Title: Mycobacterium tuberculosis H37Rv: proteins co-purifying with a FLAG-tagged cAMP-binding-deficient TB15.3 (Rv1636) mutant

TB15.3 (Rv1636) is a universal stress protein of Mycobacterium tuberculosis that binds cyclic AMP. This experiment used a FLAG-tagged mutant of TB15.3 carrying two substitutions that abolish cAMP binding. The mutant was pulled down with anti-FLAG antibody from H37Rv cultures, and the co-purifying proteins were compared with those from anti-FLAG pull-downs of a FLAG-only control strain.

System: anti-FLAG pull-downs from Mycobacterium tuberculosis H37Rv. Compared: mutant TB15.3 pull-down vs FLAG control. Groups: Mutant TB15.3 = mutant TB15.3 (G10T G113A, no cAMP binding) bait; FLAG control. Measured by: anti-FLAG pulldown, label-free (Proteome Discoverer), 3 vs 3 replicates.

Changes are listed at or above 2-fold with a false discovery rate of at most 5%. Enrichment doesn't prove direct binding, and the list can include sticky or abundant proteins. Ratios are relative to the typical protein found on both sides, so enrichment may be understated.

Of 2585 proteins compared, 11 were enriched.

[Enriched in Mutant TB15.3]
- Rv1636, Universal stress protein Rv1636 [P9WFC9]	360×, 3/3 agree, q=1e-06
- lpqJ, Probable lipoprotein LpqJ [O06295]	10×, 3/3 agree, q=0.009
- ephD, Probable oxidoreductase EphD [P9WGS3]	9.1×, 3/3 agree, q=0.001
- ppsD, Phenolphthiocerol/phthiocerol polyketide synthase subunit D [P9WQE3]	7.1×, 3/3 agree, q=0.001
- Rv1776c, Possible transcriptional regulatory protein [O33179]	6.8×, 3/3 agree, q=0.004
- Rv1702c, Uncharacterized protein Rv1702cMb1728c [P9WLT3]	6.8×, 3/3 agree, q=0.03
- lipM, Probable carboxylic ester hydrolase LipM [Q50681]	6.6×, 3/3 agree, q=9e-05
- ppsC, Phenolphthiocerol/phthiocerol polyketide synthase subunit C [P96202]	4.9×, 3/3 agree, q=0.001
- hrp1, Hypoxic response protein 1 [P9WJA3]	3.1×, 3/3 agree, q=0.02
- glnB, Nitrogen regulatory protein P-II [P9WN31]	2.3×, 3/3 agree, q=0.007
- Rv3269, Conserved protein [P96874]	2.1×, 3/3 agree, q=0.01

As expected, the mutant bait itself, Rv1636, dominates the enriched proteins. Among the co-purifying proteins are the PDIM polyketide synthase subunits PpsC and PpsD, the lipoprotein LpqJ and the oxidoreductase EphD. The hypoxic response protein Hrp1 and the nitrogen regulatory protein PII (GlnB) are also enriched, though less strongly. Co-purification shows association in the extract and need not mean direct binding.